== Mus musculus Disintegrin and metalloproteinase domain-containing protein 15 (Adam15) [O88839] ==

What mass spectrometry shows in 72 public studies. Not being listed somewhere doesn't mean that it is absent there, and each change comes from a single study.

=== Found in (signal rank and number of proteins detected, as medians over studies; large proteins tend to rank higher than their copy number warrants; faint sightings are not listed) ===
J774A.1 cells — #1600 of 5900 (1 study)
cardiomyocytes — #1800 of 5500 (1 study)
cerebrospinal fluid — #1100 of 1900 (2 studies, 960 to 1200)
hepatoma cells — #3000 of 8600 (1 study)
immortalized bone marrow-derived macrophages — #2500 of 5700 (2 studies, 1900 to 3000)
podocytes — #2900 of 7400 (1 study)
cortical neurons — #3100 of 8600 (1 study)
bone marrow inflammatory monocytes — #2800 of 6700 (1 study)
bone marrow-derived macrophages — #2800 of 6300 (5 studies, 2100 to 3900)
BMA3.1A7 cells — #2900 of 5500 (1 study)
RAW264.7 cells — #3000 of 5700 (2 studies, 2700 to 3200)
cortex — #3200 of 6700 (1 study)
gonadal white adipocytes — #3600 of 7600 (1 study)
peritoneal macrophages — #3500 of 6800 (1 study)
E0771 cells — #3500 of 6000 (1 study)
lung — #4500 of 9100 (3 studies, 4100 to 4800)
N9 microglia — #3800 of 6300 (1 study)
thoracic aorta — #4300 of 7900 (1 study)
AML cells — #3800 of 5600 (1 study)
cultured microglia — #4200 of 7000 (1 study)
visceral adipose tissue — #4700 of 8700 (1 study)
brain endothelial cells — #3800 of 5500 (1 study)
microglia — #4200 of 6700 (4 studies, 2800 to 5200)
subcutaneous adipose tissue — #4800 of 8700 (1 study)
striatum — #4900 of 8800 (1 study)
glomeruli — #5200 of 9700 (1 study)
subcutaneous white adipose tissue — #4400 of 6900 (2 studies, 3800 to 5000)
brown adipose tissue — #4500 of 7000 (2 studies, 4100 to 4900)
mast cells — #4400 of 6600 (1 study)
cortical astrocytes — #4400 of 6500 (1 study)
glomerulus — #4700 of 7400 (2 studies, 4400 to 5000)
CD8+ T cells — #4800 of 7700 (1 study)
fibroblasts — #4900 of 7900 (1 study)
sciatic nerve — #4600 of 6800 (2 studies, 4500 to 4700)
pancreatic cancer cells — #4700 of 7100 (1 study)
thalamus — #5300 of 8800 (1 study)
kidney glomerulus — #5300 of 8800 (1 study)
brain — #5500 of 9400 (3 studies, 3500 to 6200)
primary neurons — #5500 of 9200 (1 study)
IMG microglial cells — #5200 of 8100 (1 study)
BV-2 cells — #5200 of 8100 (1 study)
embryonic fibroblasts — #5200 of 8000 (4 studies, 1800 to 5500)

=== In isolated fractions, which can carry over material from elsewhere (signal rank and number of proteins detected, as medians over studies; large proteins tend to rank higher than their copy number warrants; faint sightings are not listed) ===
dermal microvascular endothelial cells, extracellular vesicles — #300 of 3300 (1 study)
astrocytes, culture medium — #380 of 3400 (1 study)
M1 myeloid leukemia cells, cell surface — #210 of 800 (1 study)
bone marrow, membranes — #1500 of 8900 (1 study)

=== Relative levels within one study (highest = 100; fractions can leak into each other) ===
fractions of 4T1 cells: motile vesicles 100, blebbisomes 17, small extracellular vesicles 17, 2800 g pellet 11, down to large extracellular vesicles 4

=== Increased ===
low-quality vs standard-quality feeder layer, medium at 16 h, in conditioned medium of lethally irradiated mouse 3T3-J2 fibroblast feeder cells: 29-fold (n=3)
Compound 27 Elovl1 inhibitor (5 days) vs vehicle, in cytoplasmic fraction of bone marrow cells from INR leukemic mice co-cultured with bone marrow endothelial cells: 1.8-fold (n=3)
4 weeks vs 1 week of age, in brain of C57BL/6J mice: 2.4-fold (n=9)
high-fat diet vs normal chow diet, in interscapular brown adipose tissue of mice: 1.4-fold (n=4)
CYLD-deficient vs wild-type, day 3 of reprogramming, in mouse embryonic fibroblasts and early iPSC colonies during reprogramming with Yamanaka factors: 1.8-fold (n=3)
CYLD-deficient vs wild-type, day 4 of reprogramming, in mouse embryonic fibroblasts and early iPSC colonies during reprogramming with Yamanaka factors: 1.7-fold (n=3)
Ctu1 knockout vs control, both with 50 nM rapamycin, in mouse EPP2 pancreatic cancer cells with doxycycline-induced Cas9: 1.6-fold (n=5)
Elp3 knockout vs control, both with 50 nM rapamycin, in mouse EPP2 pancreatic cancer cells with doxycycline-induced Cas9: 1.6-fold (n=5)
wild-type Citrobacter rodentium infection vs uninfected, in intestinal epithelial cells isolated from the colon of mice: 1.3-fold (n=2)
anti-THSD7A IgG vs control IgG, in wild-type mice, in isolated glomeruli of mice: 1.6-fold (n=7)
MARCH1 overexpression vs control vector, in cell-surface proteins captured from mouse M1 myeloid leukemia cells: 1.6-fold (n=5)
Ndufs4 knockout vs non-targeting control, in allograft tumors of mouse melanoma cells grown in C57BL/6 mice: 1.4-fold (n=4)
valinomycin with oleic acid vs valinomycin alone, in mouse NIH-3T3 fibroblasts: quantified only in Valinomycin + oleic acid (n=3)
proximal tubule megalin deletion vs Cre-negative control, before cardiac arrest and CPR, in 24 h urine collections from adult LRP2(fl/fl);apoE-Cre mice: 8.2-fold (n=2)

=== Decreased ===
trametinib plus nintedanib (3 days) vs untreated, in secreted proteins in concentrated culture supernatant of mouse 9091 pancreatic cancer cells: 3.5-fold (n=3)
trametinib plus nintedanib (7 days) vs untreated, in secreted proteins in concentrated culture supernatant of mouse 9091 pancreatic cancer cells: 3.5-fold (n=3)
LPS (10 ng/ml, 24 h) vs untreated, in bone marrow-derived macrophages differentiated in vitro with M-CSF from C57BL/6J mice: 1.7-fold (n=4)
Coxiella burnetii infection vs uninfected, in extracellular vesicles from J774 mouse macrophage cultures: 3-fold
Neisseria OMVs (50 µg/mL, 24 h) vs PBS, in mouse macrophages in culture: 3.3-fold (n=3)
APP NL-G-F knock-in vs wild type, 12 months old, in CD11b-positive microglia isolated from cerebrum of mice: 1.5-fold (n=3)
BB94 vs DMSO, in conditioned medium of cultured pancreatic cancer cells derived from KPCP mouse tumors: 1.6-fold (n=3)

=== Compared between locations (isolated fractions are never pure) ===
MoVes vs small EVs, in extracellular vesicles from mouse 4T1 breast cancer cells: 6.5-fold higher (n=3)
MoVes vs large EVs, in extracellular vesicles from mouse 4T1 breast cancer cells: 21-fold higher (n=3)
brain capillary fraction vs whole brain lysate, in Mus musculus: 3.9-fold higher (n=4)